## Glycine max MIPS1 – Inositol-3-phosphate synthase [A1Z0H8]

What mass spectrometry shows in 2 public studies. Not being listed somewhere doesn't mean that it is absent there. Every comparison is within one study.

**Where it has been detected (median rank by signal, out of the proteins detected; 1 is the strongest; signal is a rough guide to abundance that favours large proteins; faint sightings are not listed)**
  root: #3700 of 5500 (1 study)
  leaf: #4400 of 7200 (1 study)

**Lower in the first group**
  roots including hypocotyl of 4-day-old soybean seedlings, flooding-tolerant mutant line | flooding (2 days) vs non-flooded, in mutant line | 2.4x (n=3)